## Homo sapiens PAFAH2 – Platelet-activating factor acetylhydrolase 2, cytoplasmic

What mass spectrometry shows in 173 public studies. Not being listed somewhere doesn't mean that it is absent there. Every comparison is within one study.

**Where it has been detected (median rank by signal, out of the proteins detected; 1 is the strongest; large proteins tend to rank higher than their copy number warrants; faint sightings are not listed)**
- ovarian tumor	rank 360 of 8900 (1 study)
- AsPC-1 cells	rank 1900 of 6700 (1 study)
- oocytes	rank 1100 of 1900 (1 study)
- organotypic epidermis	rank 2300 of 6700 (1 study)
- intestinal organoid monolayers (Homo sapiens with microbial community)	rank 2300 of 6300 (1 study)
- kidney	rank 2200 of 5400 (2 studies, 1900 to 2400)
- hepatocytes	rank 2000 of 4500 (5 studies, 1800 to 2300)
- adrenal gland	rank 2500 of 6900 (2 studies, 220 to 4800)
- jejunal enterocytes	rank 2400 of 6200 (1 study)
- skin organoid epidermis	rank 2600 of 7100 (1 study)
- patient-derived tumoroids	rank 2500 of 6600 (1 study)
- 2-cell embryo	rank 2500 of 6100 (1 study)
- GP2d cells	rank 2900 of 6700 (1 study)
- kidney cortex	rank 2800 of 6200 (1 study)
- liver	rank 2500 of 4900 (13 studies, middle half 2400 to 2900)
- iPSC-derived macrophages	rank 2900 of 6400 (2 studies, 2600 to 3300)
- colon goblet cells	rank 3100 of 6800 (1 study)
- IMR-90 cells	rank 3400 of 7500 (1 study)
- bronchoalveolar lavage fluid	rank 2700 of 4600 (1 study)
- blastocyst	rank 3000 of 5800 (1 study)
- proximal tubular epithelial cells	rank 3200 of 6400 (1 study)
- primary hepatocytes	rank 3000 of 5400 (2 studies, 2800 to 3100)
- jejunal enteroids	rank 3300 of 6700 (1 study)
- kidney tubulointerstitium	rank 3400 of 6800 (1 study)
- 1321N1 cells	rank 4300 of 11000 (1 study)
- skin	rank 2800 of 4800 (1 study)
- THP-1 macrophages	rank 3100 of 5600 (1 study)
- sperm	rank 2900 of 5000 (3 studies, 2600 to 3600)
- testis	rank 3200 of 5700 (1 study)
- jejunal mucosa	rank 3400 of 6400 (1 study)
- breast tumor	rank 3500 of 6700 (1 study)
- germinal vesicle oocytes	rank 3300 of 6000 (1 study)
- microglia	rank 3700 of 7200 (1 study)
- Huh7 cells (Homo sapiens with MERS coronavirus)	rank 3600 of 6900 (1 study)
- SK-MEL-28 cells	rank 4600 of 11000 (1 study)
- SW1463 cells	rank 4100 of 8600 (1 study)
- intestinal epithelial cell monolayers	rank 3300 of 5500 (1 study)
- mammary xenograft tumor (Homo sapiens with Mus musculus)	rank 4100 of 8300 (1 study)
- 22Rv1 cells	rank 3800 of 7000 (2 studies, 3200 to 4400)
- prostate cancer organoids	rank 3800 of 7100 (1 study)
- retinal pigment epithelium	rank 3800 of 7100 (1 study)
- liver spheroids	rank 3500 of 5900 (1 study)
- iPSC-derived astrocytes	rank 3800 of 6900 (2 studies, 2900 to 4800)
- exocrine pancreas	rank 3800 of 6700 (1 study)
- LS180 cells	rank 4900 of 11000 (1 study)
- esophagus	rank 3700 of 6000 (1 study)
- colon organoids	rank 4100 of 7400 (1 study)
- Calu-3 cells (Homo sapiens with Severe acute respiratory syndrome coronavirus 2)	rank 4200 of 7500 (2 studies, 3700 to 4700)
- MCF10A cells	rank 4200 of 7300 (4 studies, 4100 to 5900)
- HPAC cells	rank 3800 of 6100 (1 study)
- iPSC-derived neurons	rank 4300 of 7500 (2 studies, 4100 to 4500)
- iPSC-derived microglia	rank 4100 of 6700 (2 studies, 3800 to 4400)
- Caco-2 cells (Homo sapiens with Severe acute respiratory syndrome coronavirus 2)	rank 3900 of 6300 (2 studies, 3200 to 4700)
- SW480 cells	rank 4600 of 8500 (1 study)
- T47D cells	rank 4100 of 6900 (1 study)
- N/TERT-1 keratinocytes	rank 4100 of 6900 (1 study)
- enteroids	rank 4000 of 6300 (1 study)
- Calu-3 cells	rank 4300 of 7400 (2 studies, 4000 to 4700)
- substantia nigra	rank 3700 of 5200 (1 study)
- kidney tubular epithelial cells	rank 4800 of 9200 (1 study)
- PC-3 cells	rank 3900 of 6000 (2 studies, 3300 to 4600)
- Huh7 cells	rank 4400 of 7500 (4 studies, 3700 to 5800)
- NCI-H660 cells	rank 5000 of 9500 (1 study)
- OV231 cells	rank 4400 of 7200 (1 study)
- iPSC-derived midbrain progenitor cells	rank 4200 of 6700 (1 study)
- articular chondrocytes	rank 4400 of 7200 (1 study)
- A549 cells	rank 4600 of 7500 (7 studies, 3600 to 5700)
- OECM-1 cells	rank 4300 of 6700 (1 study)
- Caco-2 cells	rank 4600 of 7400 (1 study)
- Jurkat cells	rank 4600 of 7600 (2 studies, 4400 to 4900)
- HEK293 cells	rank 5500 of 11000 (1 study)
- placenta barrier model	rank 4500 of 7000 (1 study)
- NCI-H929 cells	rank 4900 of 8500 (1 study)
- lung	rank 5300 of 9800 (2 studies, 4900 to 5700)
- pancreatic islets	rank 4500 of 6900 (1 study)
- CD4+ T cells	rank 4800 of 7700 (1 study)
- embryonic stem cells	rank 4900 of 8000 (2 studies, 4300 to 5400)
- liver metastasis	rank 4600 of 7000 (1 study)
- JJN-3 cells	rank 5000 of 8400 (1 study)
- MCF7 cells	rank 5000 of 8200 (2 studies, 4900 to 5000)
- A375 cells	rank 5200 of 9000 (1 study)
- Huh7 cells (Homo sapiens with SARS coronavirus)	rank 4400 of 6500 (1 study)
- SH-SY5Y cells	rank 5300 of 9400 (1 study)
- U2OS cells	rank 5200 of 8700 (3 studies, 5000 to 6800)
- LNCaP cells	rank 4900 of 7700 (2 studies, 4200 to 5600)
- colorectal tumor	rank 5100 of 8000 (2 studies, 4000 to 6100)
- BT-549 cells	rank 4800 of 7200 (2 studies)
- induced pluripotent stem cells	rank 5100 of 8000 (5 studies, 3600 to 5800)
- Huh7 cells (Homo sapiens with Severe acute respiratory syndrome coronavirus 2)	rank 5000 of 7600 (1 study)
- mesangial cells	rank 4800 of 6800 (1 study)
- hESC-derived organoids	rank 4900 of 7200 (1 study)
- MDA-MB-468 cells	rank 5400 of 8800 (2 studies, 4700 to 6200)
- embryoid bodies	rank 5500 of 9000 (1 study)
- melanoma cells	rank 5000 of 7400 (1 study)
- HEK293T cells	rank 5500 of 9100 (2 studies, 5500 to 5600)
- glioma stem cells	rank 4900 of 7000 (1 study)
- HCT116 cells	rank 5500 of 8800 (4 studies, 5100 to 5700)
- foreskin fibroblasts	rank 5500 of 9000 (1 study)
- trophectoderm-like cells	rank 5500 of 8600 (1 study)
- A549 cells (Homo sapiens with Influenza A virus)	rank 5600 of 8800 (2 studies, 5500 to 5600)
- pancreatic tumor	rank 5400 of 8200 (2 studies, 5100 to 5700)
- HT-29 cells	rank 5900 of 9400 (2 studies, 5000 to 6800)
- 293T cells	rank 5300 of 7600 (1 study)
- OVCAR-3 cells	rank 5700 of 8700 (2 studies, 5100 to 6300)
- D283 Med cells	rank 6000 of 9600 (1 study)
- PANC-1 cells	rank 5400 of 7800 (1 study)
- iPSC-derived cardiomyocytes	rank 6700 of 11000 (1 study)
- prostate cancer cells	rank 6600 of 9600 (1 study)

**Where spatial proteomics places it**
- peroxisome (UniProt gives cytoplasm and membrane)	MRC-5 cells, fibroblasts, U2OS cells, HEK293 cells, SGBS adipocytes
- endoplasmic reticulum	A549 cells

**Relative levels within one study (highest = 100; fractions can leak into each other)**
- biliary tract cancer cell lines 100, breast cancer cell lines 71, stomach cancer cell lines 67, upper aerodigestive tract cancer cell lines 67, down to bone cancer cell lines 42
- HCC70 cells 100, BT-549 cells 66, MCF7 cells 60, HCC1954 cells 56, down to HCC1187 cells 36
- HCC1419 cells 100, T47D cells 38, CAL-51 cells 29, MCF7 cells 25, down to HCC1143 cells 21
- hepatocytes 100, Kupffer cells 6, hepatic stellate cells 4, liver sinusoidal endothelial cells 2
- HPB-ALL cells 100, ALL-SIL cells 92, DND-41 cells 91, PEER cells 89, down to KARPAS-45 cells 22
- AsPC-1 cells 100, HPAC cells 25, PANC-1 cells 6, Panc 10.05 cells 4, down to MIA PaCa-2 cells 1

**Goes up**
- long-term zinc treatment vs untreated [human 22Rv1 prostate cancer cells]: 1.8-fold (n=3)
- 22Rv1 prostate cancer cells vs benign RWPE-1 cells, both in MEM [human 22Rv1 prostate cancer cells vs human RWPE-1 benign prostate epithelial cells]: 2-fold (n=3)
- riboflavin-deficient vs 1 µM riboflavin medium, 144 h [human A375 melanoma cells]: 1.7-fold (n=5)
- osteogenic induction for 14 days vs growth medium (day 0), mock control cells [human ASC/TERT1 adipose-derived mesenchymal stem cells carrying an empty vector]: 1.7-fold (n=3)
- differentiated cells vs stem cells [differentiated epithelial cells of human colon organoids grown in vitro vs stem cells of human colon organoids grown in vitro]: 1.7-fold (n=3)
- auxin-induced UPF1 depletion (18 h) vs DMSO [human HCT116 cells with auxin-inducible degron-tagged UPF1]: 1.5-fold (n=5)
- replicative senescent vs proliferative, both ATP-supplemented [NP-40-soluble fraction of human IMR90 lung fibroblasts]: 1.5-fold (n=4)
- Inflachromene (5 days) vs untreated [proliferative early-passage human IMR90 lung fibroblasts]: 1.8-fold (n=3)
- induced hepatocytes vs iPSCs, both control [induced hepatocytes differentiated from human iPSCs in culture vs human induced pluripotent stem cells]: 1.5-fold (n=5)
- day 17 of differentiation vs day 0 [human induced pluripotent stem cells differentiated into keratinocytes in culture]: 1.7-fold (n=5)
- day 17 of differentiation vs day 0 iPSCs [human Ff-I01 iPSCs differentiated into hepatocyte-like cells in 2D culture]: 3.1-fold (n=2)
- day 21 of differentiation vs day 0 iPSCs [human Ff-I01 iPSCs differentiated into hepatocyte-like cells in 2D culture]: 5.3-fold (n=3)
- apical-out suspension culture vs Matrigel culture, both in differentiation medium for 6 days [human jejunal enteroids derived from adult stem cells]: 3.3-fold (n=4)
- hepatocellular carcinoma vs intrahepatic cholangiocarcinoma on normal liver [fresh-frozen tumour tissue from patients with liver or bile duct cancers]: 3.1-fold (n=6)
- severe alcohol-related hepatitis vs healthy liver [RIPA-soluble protein fraction of human liver tissue]: 1.8-fold (n=11)
- compound T (48 h) vs DMSO [human LNCaP cells]: 1.6-fold (n=3)
- long-term estrogen-deprived (LTED) vs parental, both serum-starved and unstimulated [human MCF7 breast cancer cells]: 2-fold (n=3)
- long-term estrogen-deprived (LTED) cells in their own estrogen-free medium vs parental cells in normal medium [human MCF7 breast cancer cells]: 3.2-fold (n=3)
- long-term estrogen deprivation vs parental regular medium [human MCF7 breast cancer cells]: 3-fold (n=3)
- doxycycline-induced CDS2 knockout vs DMSO vehicle [human OMM2.5 uveal melanoma cells expressing Cas9 with a doxycycline-inducible CDS2 sgRNA]: 1.5-fold (n=3)
- day 59 duct-like organoids vs day 13 pancreatic progenitors [pancreatic cells differentiated in vitro from human embryonic stem cell line HUES8]: 1.8-fold (n=3)
- 5 uM brequinar (7 days) vs DMSO [human PaTu-8902 pancreatic cancer cells]: 1.5-fold (n=3)
- day 8 vs day 0 of neuronal induction, 2D culture [human ReNcell neural stem cells differentiated into neurons]: 1.6-fold (n=2)
- day 18 vs day 0 of neuronal induction, 2D culture [human ReNcell neural stem cells differentiated into neurons]: 1.8-fold (n=2)
- day 18 vs day 0 of neuronal induction, 3D culture [human ReNcell neural stem cells differentiated into neurons]: 1.6-fold (n=2)
- rosiglitazone vs DMSO (8 days) [in vitro differentiated human SGBS adipocytes]: 1.6-fold (n=3)
- 10 µM TBBPA vs DMSO (8 days) [in vitro differentiated human SGBS adipocytes]: 1.6-fold (n=4)
- FT671 vs DMSO, undifferentiated [human SH-SY5Y neuroblastoma cells]: quantified only in Undiff FT671 (n=3)
- retinoic acid in 10% FBS for 6 days vs undifferentiated [human SH-SY5Y neuroblastoma cells]: 2.5-fold (n=3)
- retinoic acid then retinoic acid plus TPA in 10% FBS for 6 days vs undifferentiated [human SH-SY5Y neuroblastoma cells]: 1.9-fold (n=3)
- retinoic acid then retinoic acid plus TPA in 3% FBS for 6 days vs undifferentiated [human SH-SY5Y neuroblastoma cells]: 2-fold (n=3)
- differentiation for 10 days vs undifferentiated, wild type [human SH-SY5Y neuroblastoma cells]: 2.3-fold (n=3)
- PMA-differentiated M0 macrophages vs undifferentiated THP-1 monocytes [PMA-differentiated human THP-1 macrophages vs human THP-1 cells]: 5.4-fold (n=3)
- DON plus prostratin vs untreated [human U1 promonocytic cells latently infected with HIV-1]: 1.3-fold (n=3)
- DON plus prostratin vs untreated [human U937 promonocytic cells]: 1.4-fold (n=3)
- 100 mM ethanol for 48 h vs untreated [human VL-17A cells (HepG2 derivative overexpressing alcohol dehydrogenase and CYP2E1)]: 1.7-fold (n=5)
- aging vs control [human WI-38 fibroblast cells]: 1.3-fold

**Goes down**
- 3D culture vs 2D culture [human C3A hepatocellular carcinoma cells]: 2-fold (n=3)
- colon tumour vs non-tumour mucosa [extracellular vesicles isolated from the interstitium of human colon tissue]: 1.6-fold (n=10)
- 5 µM FRB44 vs untreated [patient-derived GNS166 glioma stem cells cultured as adherent neural stem cell cultures]: 1.6-fold (n=4)
- CB039 (24 h) vs DMSO [human HCT-116 colon cancer cells]: 1.8-fold (n=4)
- Ngn2-induced neurons (18 days) vs hiPSCs [human hiPSC-derived Ngn2-induced neurons vs human hiPSCs]: 2.6-fold (n=2)
- day 1 vs day 0 of neuronal differentiation [H9 human embryonic stem cells differentiating into induced neurons by NGN2 induction]: 1.4-fold (n=2)
- day 4 vs day 0 of neuronal differentiation [H9 human embryonic stem cells differentiating into induced neurons by NGN2 induction]: 1.6-fold (n=2)
- day 6 vs day 0 of neuronal differentiation [H9 human embryonic stem cells differentiating into induced neurons by NGN2 induction]: 2.2-fold (n=2)
- day 8 vs day 0 of neuronal differentiation [H9 human embryonic stem cells differentiating into induced neurons by NGN2 induction]: 2.7-fold (n=2); this study has 2 more such comparisons
- day 7 of neuronal induction vs undifferentiated iPSCs [human iPSC-derived cells carrying doxycycline-inducible NGN2, cultured feeder-free]: 1.6-fold (n=3)
- iPSC 201B7 vs parental dermal fibroblasts [human induced pluripotent stem cells 201B7 vs human dermal fibroblasts HDF1388 in culture]: 2.5-fold (n=3)
- day 60 vs day 5 of maturation, wild type [human iPSC-derived cardiomyocytes]: quantified only in WT day 5 (n=3)
- day 10 of neuronal differentiation vs undifferentiated iPSCs [human KOLF2.1J iPSCs differentiated into neurons in culture]: 1.6-fold (n=5)
- day 14 of neuronal differentiation vs undifferentiated iPSCs [human KOLF2.1J iPSCs differentiated into neurons in culture]: 1.6-fold (n=5)
- day 21 of neuronal differentiation vs undifferentiated iPSCs [human KOLF2.1J iPSCs differentiated into neurons in culture]: 1.5-fold (n=5)
- day 28 of neuronal differentiation vs undifferentiated iPSCs [human KOLF2.1J iPSCs differentiated into neurons in culture]: 1.5-fold (n=5)
- hepatocellular carcinoma tumor vs adjacent non-tumor tissue [liver tissue from patients with hepatocellular carcinoma]: 2.7-fold (n=124)
- hepatocellular carcinoma tumor vs matched adjacent non-tumor tissue [liver tissue of hepatocellular carcinoma patients]: 2.2-fold (n=8)
- lymphocyte-rich hepatocellular carcinoma vs adjacent normal tissue [formalin-fixed paraffin-embedded liver tissue from patients with hepatocellular carcinoma]: 1.9-fold (n=13)
- MALAT1 knockdown vs negative control [human LM3 hepatocellular carcinoma cells]: quantified only in control (n=3)
- squamous cell carcinoma vs adenocarcinoma [early-stage non-small cell lung cancer tumours]: 1.4-fold (n=32)
- large cell neuroendocrine carcinoma vs adenocarcinoma [early-stage non-small cell lung cancer tumours]: 1.4-fold (n=10)
- tamoxifen-resistant (TAMR) vs parental, both serum-starved and unstimulated [human MCF7 breast cancer cells]: 1.5-fold (n=3)
- 100 nM IMP1088 for 18 h vs DMSO [membrane proteins enriched by Triton X-114 phase separation from human P493-6 cells]: 2.2-fold (n=4)
- 50 nM IMP1088 for 18 h vs DMSO [membrane protein fraction (Triton X-114 detergent phase) of human SHEP21N neuroblastoma cells]: 2.3-fold (n=3)

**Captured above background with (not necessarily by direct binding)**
- 1 µM XO44 probe vs no probe (DMSO only) [XO44 probe pull-downs from human MV4-11 cells]: quantified only in Probe only (n=2)
- 673A-MA probe pull-down vs DMSO no-probe control [streptavidin pull-downs from human cells with doxycycline-induced NRAS Q61R expression after 14 days of senescence induction]: 15-fold (n=4)

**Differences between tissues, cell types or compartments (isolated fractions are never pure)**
- hepatic stellate cells vs hepatocytes [Homo sapiens]: 19-fold lower (n=3)
- liver sinusoidal endothelial cells vs hepatocytes [Homo sapiens]: 55-fold lower (n=3)